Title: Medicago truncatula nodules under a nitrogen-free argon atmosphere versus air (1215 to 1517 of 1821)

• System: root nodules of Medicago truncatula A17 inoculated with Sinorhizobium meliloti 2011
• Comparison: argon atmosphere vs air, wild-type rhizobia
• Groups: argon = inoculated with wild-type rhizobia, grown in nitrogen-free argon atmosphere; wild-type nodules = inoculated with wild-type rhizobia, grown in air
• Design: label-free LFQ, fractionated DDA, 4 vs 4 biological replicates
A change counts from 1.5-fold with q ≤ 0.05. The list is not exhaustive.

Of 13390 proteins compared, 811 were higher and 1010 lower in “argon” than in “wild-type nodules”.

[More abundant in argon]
Carbonic anhydrase (25483945) [A0A072VL48]: 1.7-fold; Uncharacterized protein (MTR_2g048470) [G7IGI6]: 1.7-fold; Serine/Threonine kinase, plant-type protein, putative (11446209) [G7JK03]: 1.7-fold; Pyruvate decarboxylase (MTR_7g069500) [G7KSB3]: 1.7-fold; Putative nepenthesin (25493992) [G8A053]: 1.7-fold; Phosphoglycerate mutase family protein (11425342) [G7K608]: 1.7-fold; Nicotinate phosphoribosyltransferase (Q6XQM5): 1.7-fold; Catalytic/protein phosphatase type 2C (G7I3N5): 1.7-fold.
Aldose 1-epimerase (11413122) [G7KPT9]: 1.7-fold; Aldo/keto reductase (11442908) [A2Q5A8]: 1.7-fold; Tyrosine kinase family protein (A0A072UYN9): 1.7-fold; NAD(P)H dehydrogenase B2 (A0A072UUQ5): 1.7-fold; Peroxisomal membrane carrier protein (G7KBX5): 1.6-fold; Tyrosine/nicotianamine family aminotransferase (25487689) [A0A072VBJ4]: 1.6-fold; Syntaxin of plants 122 protein (11425596) [G7I8J4]: 1.6-fold; Putative acyl-CoA dehydrogenase (ID:35965974) from Sinorhizobium meliloti: 1.6-fold.
Putative CRAL-TRIO lipid binding domain, CRAL/TRIO domain-containing protein (A0A072VGS1): 1.6-fold; ABC transporter-like family-protein (MTR_1g099280) [A0A072VNR4]: 1.6-fold; Putative RIN4, pathogenic type III effector avirulence factor Avr cleavage (25500328) [A0A072TXB9]: 1.6-fold; GRAM domain protein/ABA-responsive-like protein (11442633) [G7KW78]: 1.6-fold; Putative oxidoreductase (11412528) [G7KNQ1]: 1.6-fold; Phospholipase A1 (11443836) [G7IKB6]: 1.6-fold; O-glycosyl hydrolase family 17 protein (11421306) [G7K7I0]: 1.6-fold; Acyl-coenzyme A oxidase (11435602) [G7JXE0]: 1.6-fold.
Acyl-coenzyme A oxidase (G7JHR0): 1.6-fold; Glutathione S-transferase, amino-terminal domain protein (11409927) [G7L6H8]: 1.6-fold; AP complex subunit sigma (11419257) [B7FMB2]: 1.6-fold; Receptor-like serine/threonine-protein kinase (25502630) [A0A072TS26]: 1.6-fold; Glycosyltransferase (25500973) [A0A072TNB8]: 1.6-fold; Arabinose ABC transporter,periplasmic solute-binding protein (araA) from Sinorhizobium meliloti: 1.6-fold; Plant/F12B17-70 protein (25496603) [A0A072UA46]: 1.6-fold; Ribulose bisphosphate carboxylase large chain domain protein (MTR_4g051270) [G7JG19]: 1.6-fold.
Cytochrome P450 family monooxygenase (CYP710A15) [Q2MIZ9]: 1.6-fold; Putative alcohol dehydrogenase (G7J3Y9): 1.6-fold; Ferritin (11428040) [G7JLS7]: 1.6-fold; Calmodulin-domain kinase CDPK protein (25488954) [A0A072UWP5]: 1.6-fold; Acyl-CoA dehydrogenase (25498770) [A0A072U1Y7]: 1.6-fold; ATP sulfurylase (25485115) [A0A072W0C8]: 1.6-fold; Putative transferase, protein kinase RLK-Pelle-RLCK-VIIa-2 family (25490315) [A0A072V3B8]: 1.6-fold; Glutathione S-transferase tau 5 (25494351) [A0A072USC9]: 1.6-fold.
PfkB family carbohydrate kinase (25494427) [A0A072UW36]: 1.6-fold; 2OG-Fe(II) oxygenase family oxidoreductase (25479840) [A0A072TJY6]: 1.6-fold; Putative small GTPase superfamily, P-loop containing nucleoside triphosphate hydrolase (11417615) [G7J3P7]: 1.6-fold; LRR receptor-like kinase family protein (25489526) [A0A072UZY2]: 1.6-fold; LRR receptor-like kinase (G7KH23): 1.6-fold; Carboxypeptidase (25492357) [A0A072UVR7]: 1.6-fold; Glycosyltransferase (25481056) [G8A0P3]: 1.6-fold; Glycoside hydrolase family 3 protein (11409919) [G7K6A7]: 1.6-fold.
Putative ATPase, AAA-type, core, AAA-type ATPase domain-containing protein (11421813) [G7KK16]: 1.6-fold; GDP-D-mannose-3,5-epimerase (A0A072VLZ2): 1.6-fold; Papain family cysteine protease (11445037) [G7J150]: 1.6-fold; PPR containing plant protein (25487644) [A0A072VBE0]: 1.6-fold; Iron-sulfur cluster assembly protein (11439452) [B7FHC6]: 1.6-fold; Putative transcription factor WD40-like family (25482515) [G8A036]: 1.6-fold; Glutamate decarboxylase (G7J8M7): 1.6-fold; Alpha/beta fold hydrolase (A0A072VS52): 1.6-fold.
LysM-domain receptor-like kinase (11409451) [G7KAT5]: 1.6-fold; Caffeic acid O-methyltransferase (11423294) [Q2HTB5]: 1.6-fold; Betaine aldehyde dehydrogenase (A0A072UZ53): 1.6-fold; Heavy metal ATPase transporter (G7IG53): 1.6-fold; Putative mitochondrial carrier protein (11439989) [G7KAM5]: 1.6-fold; Raffinose synthase or seed inhibition protein (MTR_4g115330) [G7JFC4]: 1.6-fold; Disease resistance protein (TIR-NBS-LRR class) (MTR_4g013375) [A0A072UGG9]: 1.6-fold; Putative cucumisin (11443780) [G7JUB1]: 1.6-fold.
Putative soyasapogenol B glucuronide galactosyltransferase (11411140) [G7KV04]: 1.6-fold; Receptor-like serine/threonine-protein kinase (G7IK52): 1.6-fold; Peroxidase (11442078) [G7KX22]: 1.6-fold; Aspartic proteinase nepenthesin-like protein (11434231) [G7J557]: 1.6-fold; ABC transporter A family protein (25490494) [A0A072UUA7]: 1.6-fold; 4-coumarate:CoA ligase-like protein (25483961) [A0A072VK34]: 1.6-fold; M20 peptidase acetylornithine deacetylase (11420531) [G7JZY6]: 1.6-fold; Acyl-coenzyme A oxidase (11443699) [G7JUZ2]: 1.6-fold.
Putative transcription factor C2H2 family (11433346) [G7I5T7]: 1.6-fold; Receptor-like serine/threonine-protein kinase (11406881) [G7ITK1]: 1.6-fold; Kunitz type trypsin inhibitor / Alpha-fucosidase (11442995) [G7KMU3]: 1.6-fold; NADH-cytochrome b5 reductase (11437730) [G7JVC5]: 1.6-fold; 3-oxo-delta(4,5)-steroid 5-beta-reductase-like protein (11427892) [G7JMR7]: 1.6-fold; Amine oxidase (MTR_4g117660) [A0A072URB1]: 1.6-fold; Carbohydrate-binding protein of the ER protein (25493509) [A0A072UR30]: 1.6-fold; putative transmembrane protein (ID:35967260) from Sinorhizobium meliloti: 1.6-fold.
CXXC motif protein (25482010) [B7FIJ9]: 1.6-fold; Receptor-like serine/threonine-protein kinase (25480802) [A0A072TFN9]: 1.6-fold; LRR receptor-like kinase (11435322) [G7K0W0]: 1.6-fold; LRR receptor-like kinase (11415233) [G7IYL0]: 1.6-fold; Carboxypeptidase (25494126) [A0A072USR7]: 1.6-fold; Proline iminopeptidase (G7IFC0): 1.6-fold; Aspartate aminotransferase (25490097) [A0A072V2E4]: 1.6-fold; LRR receptor-like kinase, putative (A0A072U125): 1.6-fold.
Chorismate synthase (11417820) [G7I3B2]: 1.6-fold; Beta-xylosidase/alpha-L-arabinofuranosidase-like protein (25493289) [A0A072UQA9]: 1.6-fold; LysM domain GPI-anchored protein (G8A1U2): 1.6-fold; Anthocyanin 5-aromatic acyltransferase (11424167) [G7L652]: 1.6-fold; Receptor-like kinase (11410577) [G7IBW3]: 1.6-fold; Glycosyltransferase (25495719) [A0A072U709]: 1.6-fold; Putative S-adenosyl-L-methionine-dependent methyltransferase (MTR_2g010540) [G7IFC6]: 1.6-fold; HXXXD-type acyl-transferase family protein (25493464) [A0A072V030]: 1.6-fold.
Pyruvate dehydrogenase E1 component subunit alpha (25500614) [A0A072TYD9]: 1.6-fold; Aspartic protease in GUARD CELL-like protein (25485682) [A0A072VS01]: 1.6-fold; Epoxide hydrolase (11431754) [A2Q320]: 1.6-fold; Serine hydroxymethyltransferase (11415840) [G7LH57]: 1.6-fold; 1-aminocyclopropane-1-carboxylate oxidase (11419853) [G7I5H2]: 1.6-fold; 1-aminocyclopropane-1-carboxylate oxidase-like protein (G7LCL2): 1.6-fold; Calmodulin-binding heat-shock protein (A0A072VQH8): 1.6-fold; Fatty acyl-CoA synthetase family protein (A0A072UH65): 1.6-fold.
Pollen protein Ole E I-like protein (25485755) [A0A072VSY6]: 1.6-fold; Group 1 family glycosyltransferase (11416406) [G7IH35]: 1.6-fold; Carboxypeptidase (G7IT50): 1.6-fold; Putative small GTPase superfamily, P-loop containing nucleoside triphosphate hydrolase (25483401) [I3SB39]: 1.6-fold; Omega-hydroxypalmitate O-feruloyl transferase (25497744) [A0A072TYM0]: 1.6-fold; Putative TIR domain-containing protein (11417531) [G7K8D5]: 1.6-fold; Carboxypeptidase (25493004) [A0A072UPE5]: 1.6-fold; putative lipoamide acyltransferase component of branched-chain alpha-keto acid dehydrogenase complex protein (bkdB) from Sinorhizobium meliloti: 1.6-fold.
NAD(P)-binding rossmann-fold protein (25496525) [A0A072UAF6]: 1.6-fold; Phospholipase D (11420371) [G7JI50]: 1.6-fold; Glutathione S-transferase tau (I3T0Y2): 1.6-fold; hypothetical protein (ID:35966575) from Sinorhizobium meliloti: 1.6-fold; Clathrin light chain (25493188) [G7ZZ83]: 1.6-fold; Equilibrative nucleoside transporter 6 (11427740) [G7IRM9]: 1.6-fold; Acyl-CoA thioesterase, putative (11410601) [G7KE38]: 1.6-fold; Vacuolar protein sorting-associated protein 29 (11429823) [B7FMU9]: 1.6-fold.
Cysteine-rich RLK (Receptor-like kinase) protein (11411331) [G7J7V4]: 1.6-fold; Aldo/keto reductase family oxidoreductase (B7FHL7): 1.6-fold; Inositol-3-phosphate synthase (G7J4B5): 1.6-fold; LRR receptor-like kinase family protein (11411618) [G7KPN7]: 1.6-fold; Glycosyltransferase (11414485) [G7KM84]: 1.6-fold; Malonyl-CoA:isoflavone 7-O-glucoside malonyltransferase (25495350) [A0A072UGY1]: 1.6-fold; 1-aminocyclopropane-1-carboxylate oxidase (11425703) [G7KH99]: 1.6-fold; E3 ubiquitin-protein ligase RGLG2-like protein (G7J351): 1.6-fold.
Phloem filament protein PP1 (G7IM41): 1.6-fold; Phospholipid-transporting ATPase (11444387) [G7JT17]: 1.6-fold; Serine/threonine-protein phosphatase (25502117) [B7FHM9]: 1.6-fold; Rubisco methyltransferase family protein (MTR_4g128240) [G7JVG8]: 1.6-fold; Putative peroxiredoxin (G7J667): 1.5-fold; Alpha-glucosidase (25485505) [A0A072VRC0]: 1.5-fold; Peroxidase (11431785) [G7JKU3]: 1.5-fold; 3-oxo-5-alpha-steroid 4-dehydrogenase family protein (25496142) [A0A072UJC1]: 1.5-fold.
Calcium-binding EF-hand (G7KYK4): 1.5-fold; Gamma-glutamylcyclotransferase family protein (25494997) [G7KF20]: 1.5-fold; Carboxypeptidase (G7IZJ6): 1.5-fold; Molybdenum cofactor biosynthesis protein A (A0A072V960): 1.5-fold; Cysteine-rich RLK (Receptor-like kinase) protein (G7IPG3): 1.5-fold; Inosine-uridine preferring nucleoside hydrolase (G7JJ08): 1.5-fold; Lectin receptor kinase (LecRK1) [Q6UY57]: 1.5-fold; O-glycosyl hydrolase family 17 protein (11440907) [G7JIQ2]: 1.5-fold.
Calcineurin-like metallo-phosphoesterase superfamily protein (25483877) [A0A072VJT3]: 1.5-fold; Lipoxygenase (11418914) [G7LIY4]: 1.5-fold; Putative ribonuclease T(2) (11411447) [G7KFA7]: 1.5-fold; Methylcrotonyl-CoA carboxylase beta chain, putative (11446438) [G7JL66]: 1.5-fold; 3-hydroxyisobutyryl-CoA hydrolase-like protein (25488912) [A0A072V5U1]: 1.5-fold; Phytanoyl-CoA dioxygenase domain protein (A0A072UNA3): 1.5-fold; Glycosyltransferase (25496189) [A0A072U870]: 1.5-fold.

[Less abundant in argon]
hypothetical protein (ID:35938052) from Sinorhizobium meliloti: 1.8-fold; Transposase for insertion sequence element ISRm3 (ID:35969165) from Sinorhizobium meliloti: 1.8-fold; Cytochrome P450 family 90 protein (A0A072TI41) from Medicago truncatula: 1.8-fold; putative translation initiation factor IF-1 protein (infA) from Sinorhizobium meliloti: 1.8-fold; Putative aminoglycoside 3-phosphotransferase (ID:35969192) from Sinorhizobium meliloti: 1.8-fold; Basic blue-like protein (25489753) from Medicago truncatula: 1.8-fold; hypothetical protein (ID:35966221) from Sinorhizobium meliloti: 1.8-fold; Oxidoreductase (ID:35968538) from Sinorhizobium meliloti: 1.7-fold.
Ribosomal protein L18ae family protein (I3SLJ0) from Medicago truncatula: 1.7-fold; Putative ATP-binding ABC transporter (ID:35968178) from Sinorhizobium meliloti: 1.7-fold; FixO1 cytochrome C oxidase subunit (fixO1) from Sinorhizobium meliloti: 1.7-fold; Putative bacterioferritin comigratory protein (bcp) from Sinorhizobium meliloti: 1.7-fold; Putative acetyltransferase (ID:35967463) from Sinorhizobium meliloti: 1.7-fold; Putative ABC transporter ATP-binding protein (ID:35967264) from Sinorhizobium meliloti: 1.7-fold; Putative arginine ABC transporter,ATP-binding component (ID:35969143) from Sinorhizobium meliloti: 1.7-fold; Putative response regulator (ID:35934956) from Sinorhizobium meliloti: 1.7-fold.
hypothetical protein (ID:35968392) from Sinorhizobium meliloti: 1.7-fold; putative transmembrane protein (ID:35965365) from Sinorhizobium meliloti: 1.7-fold; Cation/H+ exchanger 3 (25494151) from Medicago truncatula: 1.7-fold; Alkanesulfonate monooxygenase (ID:35938216) from Sinorhizobium meliloti: 1.7-fold; Nodule Cysteine-Rich (NCR) secreted peptide (MTR_0032s0170) from Medicago truncatula: 1.7-fold; Putative cell division protein (ftsY) from Sinorhizobium meliloti: 1.7-fold; putative sigma54 modulation protein (ID:35965757) from Sinorhizobium meliloti: 1.7-fold; Hypothetical protein (ID:35968389) from Sinorhizobium meliloti: 1.7-fold.
Putative sugar ABC transporter,ATP-binding protein (ID:35934490) from Sinorhizobium meliloti: 1.7-fold; hypothetical protein (ID:35922119) from Sinorhizobium meliloti: 1.7-fold; CASP-like protein (MTR_6g007160) from Medicago truncatula: 1.7-fold; Putative dual-specificity kinase TKL-Pl-4 family (G7K3Q2) from Medicago truncatula: 1.7-fold; Transcriptional regulator (ID:35965966) from Sinorhizobium meliloti: 1.7-fold; Putative 4-aminobutyrate aminotransferase (gabT) from Sinorhizobium meliloti: 1.7-fold; Putative transcription factor C2H2 family (11425847) from Medicago truncatula: 1.7-fold; 30S ribosomal protein S6 (11416822) from Medicago truncatula: 1.7-fold.
Putative hydrolase (phnM) from Sinorhizobium meliloti: 1.7-fold; putative replication protein A (repA1) from Sinorhizobium meliloti: 1.7-fold; hypothetical protein (ID:35966466) from Sinorhizobium meliloti: 1.7-fold; hypothetical protein (ID:35966547) from Sinorhizobium meliloti: 1.7-fold; Transcriptional regulator,GntR family (ID:35918344) from Sinorhizobium meliloti: 1.7-fold; hypothetical protein (ID:35921728) from Sinorhizobium meliloti: 1.7-fold; 5-nucleotidase SurE (surE) from Sinorhizobium meliloti: 1.7-fold; 12-oxophytodienoate reductase-like protein (11443465) from Medicago truncatula: 1.7-fold.
hypothetical protein,contains Tetratricopeptide repeat regions (ID:35938000) from Sinorhizobium meliloti: 1.7-fold; MAP kinase kinase kinase (11421374) from Medicago truncatula: 1.7-fold; FixG iron sulfur membrane protein (fixG) from Sinorhizobium meliloti: 1.7-fold; Putative inner-membrane transmembrane protein (oxaA) from Sinorhizobium meliloti: 1.7-fold; Substrate carrier family protein (25501912) from Medicago truncatula: 1.7-fold; Transcription regulator GntR family (ID:35968627) from Sinorhizobium meliloti: 1.7-fold; Transcriptional regulator,GntR family (ID:35919459) from Sinorhizobium meliloti: 1.7-fold; Metal ion-binding protein, putative (MTR_0795s0020) from Medicago truncatula: 1.7-fold.
Putative immunoglobulin E-set, protein-tyrosine phosphatase, phosphoglucan phosphatase DSP4 (25484855) from Medicago truncatula: 1.7-fold; hypothetical protein (ID:35966854) from Sinorhizobium meliloti: 1.7-fold; hypothetical protein (ID:35966073) from Sinorhizobium meliloti: 1.7-fold; Putative amino-acid ABC transporter ATP-binding protein (ID:35973375) from Sinorhizobium meliloti: 1.7-fold; putative ubiquinone/menaquinone biosynthesis methyltransferase (ubiE) from Sinorhizobium meliloti: 1.7-fold; Putative gamma-glutamyl-gamma-aminobutyraldehyde dehydrogenase (puuC) from Sinorhizobium meliloti: 1.7-fold; Putative phosphoenolpyruvate carboxykinase regulator transcription regulator (pckR) from Sinorhizobium meliloti: 1.7-fold; Nodule Cysteine-Rich (NCR) secreted peptide (MTR_1g042910) from Medicago truncatula: 1.7-fold.
putative amino acid dehydrogenase (ID:35966250) from Sinorhizobium meliloti: 1.7-fold; NnrR transcriptional regulator,likely involved in the regulation of nap,nir,and/or nor genes (nnrR) from Sinorhizobium meliloti: 1.7-fold; hypothetical protein (ID:35968750) from Sinorhizobium meliloti: 1.7-fold; putative DNA gyrase subunit B (gyrB) from Sinorhizobium meliloti: 1.7-fold; hypothetical protein (ID:35966477) from Sinorhizobium meliloti: 1.7-fold; FixN2 cytochrome c oxidase subunit I (fixN2) from Sinorhizobium meliloti: 1.7-fold; Putative cysteamine dioxygenase (25485973) from Medicago truncatula: 1.7-fold; Hypothetical protein (ID:35968833) from Sinorhizobium meliloti: 1.7-fold.
putative phosphoenolpyruvate phosphotransferase PtsP (enzyme I-NTR) (ptsP) from Sinorhizobium meliloti: 1.7-fold; putative pantothenate kinase (coaA) from Sinorhizobium meliloti: 1.7-fold; Hypothetical protein (ID:35965300) from Sinorhizobium meliloti: 1.7-fold; putative DNA primase (dnaG) from Sinorhizobium meliloti: 1.7-fold; putative Cytochrome c556 (cycF) from Sinorhizobium meliloti: 1.7-fold; putative alanyl-tRNA synthetase (alaS2) from Sinorhizobium meliloti: 1.7-fold; Myb/SANT-like DNA-binding domain protein (25499370) from Medicago truncatula: 1.7-fold; Protein-L-isoaspartate O-methyltransferase (25489529) from Medicago truncatula: 1.7-fold.
Transcription regulator LysR family (lsrB) from Sinorhizobium meliloti: 1.7-fold; hypothetical protein (ID:35967359) from Sinorhizobium meliloti: 1.7-fold; Putative exodeoxyribonuclease III (xthA3) from Sinorhizobium meliloti: 1.7-fold; D-xylulose reductase (ID:35968575) from Sinorhizobium meliloti: 1.7-fold; hypothetical protein (ID:35965255) from Sinorhizobium meliloti: 1.7-fold; NoeA host specific nodulation protein (noeA) from Sinorhizobium meliloti: 1.7-fold; putative uridylate kinase (pyrH) from Sinorhizobium meliloti: 1.7-fold; putative L-aspartate oxidase (nadB) from Sinorhizobium meliloti: 1.7-fold.
putative UTP--glucose-1-phosphate uridylyltransferase (exoN2) from Sinorhizobium meliloti: 1.7-fold; hypothetical protein (ID:35968998) from Sinorhizobium meliloti: 1.7-fold; Alpha-galactosidase,melibiase (melA) from Sinorhizobium meliloti: 1.7-fold; Membrane-bound lytic murein transglycosylase precursor (ID:35968940) from Sinorhizobium meliloti: 1.7-fold; putative 50S ribosomal protein L6 (rplF) from Sinorhizobium meliloti: 1.7-fold; Microtubule-associated protein 70-1 (25482554) from Medicago truncatula: 1.7-fold; putative lipoprotein-releasing system ATP-binding protein (lolD) from Sinorhizobium meliloti: 1.7-fold; hypothetical protein (ID:35921456) from Sinorhizobium meliloti: 1.7-fold.
putative dehydrogenase (ID:35967820) from Sinorhizobium meliloti: 1.7-fold; putative membrane protein,putative virulence factor (mviN) from Sinorhizobium meliloti: 1.7-fold; Putative DNA repair protein (radA) from Sinorhizobium meliloti: 1.7-fold; hypothetical protein (ID:35966979) from Sinorhizobium meliloti: 1.7-fold; Putative DSBA oxidoreductase (ID:35966480) from Sinorhizobium meliloti: 1.7-fold; Leghemoglobin Lb120-1 (25483217) from Medicago truncatula: 1.7-fold; Putative protein-export membrane protein (secD2) from Sinorhizobium meliloti: 1.7-fold; Calmodulin-like protein 2 (CAML2) from Medicago truncatula: 1.7-fold.
DUF642 family protein (25479953) from Medicago truncatula: 1.7-fold; Kinesin motor catalytic domain protein (11411607) from Medicago truncatula: 1.7-fold; putative udp-N-acetylmuramoylalanyl -D-glutamate--2,6-diaminopimelate ligase (murE) from Sinorhizobium meliloti: 1.7-fold; Putative acetyltransferase (ID:35968394) from Sinorhizobium meliloti: 1.7-fold; lipopolysaccharide core biosynthesis glycosyl transferase (lpsE) from Sinorhizobium meliloti: 1.7-fold; Putative adenylate cyclase (cyaF1) from Sinorhizobium meliloti: 1.7-fold; Pectate lyase (11413286) from Medicago truncatula: 1.7-fold; Putative dual-specificity kinase TKL-Pl-4 family (11416146) from Medicago truncatula: 1.7-fold.
Hydrolase phosphatase (ID:35968476) from Sinorhizobium meliloti: 1.7-fold; Putative transcriptional regulator (ID:35934704) from Sinorhizobium meliloti: 1.7-fold; Putative GTP-binding protein (engA) from Sinorhizobium meliloti: 1.7-fold; Putative ABC transporter ATP-binding transmembrane transmembrane protein (ID:35967690) from Sinorhizobium meliloti: 1.7-fold; putative high-affinity zinc uptake system ABC transporter (znuA) from Sinorhizobium meliloti: 1.7-fold; UDP-glucose 6-dehydrogenase (rkpK) from Sinorhizobium meliloti: 1.7-fold; putative tRNA pseudouridine synthase B (truB) from Sinorhizobium meliloti: 1.7-fold; Transcriptional regulator,IclR family (ID:35936302) from Sinorhizobium meliloti: 1.7-fold.
putative transmembrane protein (ID:35973304) from Sinorhizobium meliloti: 1.7-fold; Putative 2-isopropylmalate synthase (leuA2) from Sinorhizobium meliloti: 1.7-fold; putative lipoic acid synthetase (lipA) from Sinorhizobium meliloti: 1.7-fold; TRAP-type large permease component,required for growth on gluconate (gntB) from Sinorhizobium meliloti: 1.7-fold; Heat shock protein 70 (HSP70) chaperone (dnaK) from Sinorhizobium meliloti: 1.7-fold; putative transmembrane signal peptide protein (ID:35966386) from Sinorhizobium meliloti: 1.7-fold; Thioredoxin (11405991) from Medicago truncatula: 1.7-fold; putative coenzyme A biosynthesis bifunctional protein CoaBC : Phosphopantothenoylcysteine decarboxylase and Phosphopantothenate--cysteine ligase (coaBC) from Sinorhizobium meliloti: 1.7-fold.
aldo/keto reductase (ID:35917152) from Sinorhizobium meliloti: 1.7-fold; Putative STAR protein, homodimerization region (11422411) from Medicago truncatula: 1.7-fold; Transcription regulator,TetR family (ID:35968004) from Sinorhizobium meliloti: 1.7-fold; Putative transcription regulator (ID:35918641) from Sinorhizobium meliloti: 1.7-fold; Putative protein-export membrane protein (secD1) from Sinorhizobium meliloti: 1.7-fold; putative 50S ribosomal protein L5 (rplE) from Sinorhizobium meliloti: 1.7-fold; Putative fructose ABC-type transport system,permease component (frcC) from Sinorhizobium meliloti: 1.7-fold; Hypothetical protein (ID:35936401) from Sinorhizobium meliloti: 1.7-fold.
Peptide/nitrate transporter (11409729) from Medicago truncatula: 1.7-fold; Putative heme A synthase (ctaA) from Sinorhizobium meliloti: 1.7-fold; Cysteine-rich receptor-kinase-like protein (G7IE16) from Medicago truncatula: 1.7-fold; hypothetical protein (ID:35965571) from Sinorhizobium meliloti: 1.7-fold; putative uracil phosphoribosyltransferase (upp) from Sinorhizobium meliloti: 1.7-fold; Formin-like protein (11434954) from Medicago truncatula: 1.7-fold; Putative two-component sensor histidine kinase (ID:35936653) from Sinorhizobium meliloti: 1.7-fold; Inositol monophosphatase family protein (ID:35967633) from Sinorhizobium meliloti: 1.7-fold.
Putative high-affinity branched-chain amino acid transport ATP-binding ABC transporter (ID:35968646) from Sinorhizobium meliloti: 1.7-fold; Xanthine dehydrogenase (xdhA2) from Sinorhizobium meliloti: 1.7-fold; Hypothetical protein (ID:35935088) from Sinorhizobium meliloti: 1.7-fold; Putative sugar kinase (ID:35965476) from Sinorhizobium meliloti: 1.7-fold; Sulfate-transporting ATPase (cysA2) from Sinorhizobium meliloti: 1.7-fold; putative prolyl-tRNA synthetase (proS) from Sinorhizobium meliloti: 1.7-fold; Putative DNA polymerase III,delta subunit (ID:35967383) from Sinorhizobium meliloti: 1.7-fold; Putative regulatory protein,possibly two-component response regulator (ID:35938030) from Sinorhizobium meliloti: 1.7-fold.
ABC transporter,periplasmic solute-binding protein (ID:35919787) from Sinorhizobium meliloti: 1.7-fold; C4-dicarboxylate transport protein (dctA) from Sinorhizobium meliloti: 1.7-fold; Putative cyclic nucleotide-binding protein (ID:35936431) from Sinorhizobium meliloti: 1.7-fold; ATP-dependent 6-phosphofructokinase (G7IHY5) from Medicago truncatula: 1.7-fold; Putative ATP synthase delta chain (atpH) from Sinorhizobium meliloti: 1.7-fold; Putative ATP-binding ABC transporter (ID:35973303) from Sinorhizobium meliloti: 1.7-fold; Putative transcriptional regulator,lysR family protein (ID:35936477) from Sinorhizobium meliloti: 1.7-fold; Putative polyphosphate kinase 2 (ID:35965937) from Sinorhizobium meliloti: 1.7-fold.